## Rpl10l (Ribosomal protein L10-like) in Rattus norvegicus

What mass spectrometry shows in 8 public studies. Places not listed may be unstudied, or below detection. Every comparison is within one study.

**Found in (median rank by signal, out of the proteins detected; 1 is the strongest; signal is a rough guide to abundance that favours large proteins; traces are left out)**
• PC12 cells; no. 390 of 3600 (1 study)
• R28 cells; no. 980 of 4200 (1 study)
• testis; no. 1100 of 4400 (2 studies, 440 to 1700)
• spermatids; no. 1600 of 4200 (1 study)
• spermatocytes; no. 1800 of 4300 (1 study)
• Sertoli cells; no. 2600 of 4400 (1 study)
• primitive heart tube; no. 3400 of 7100 (1 study)
• heart primordium; no. 3900 of 7200 (1 study)
• cardiomyocytes; no. 3700 of 5500 (1 study)

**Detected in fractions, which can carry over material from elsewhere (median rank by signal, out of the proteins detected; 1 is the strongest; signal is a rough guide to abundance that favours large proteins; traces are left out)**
• liver, microsomes; no. 370 of 5400 (1 study)

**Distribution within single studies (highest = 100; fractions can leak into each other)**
• testis 100
• liver 100, testis 63, kidney 60, brain 42

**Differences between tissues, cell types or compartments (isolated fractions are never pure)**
• Rattus norvegicus | brain vs liver | 2.2-fold lower (n=3)
• Rattus norvegicus | kidney vs liver | 1.6-fold lower (n=3)
• Rattus norvegicus | testis vs kidney | quantified only in testis (n=4)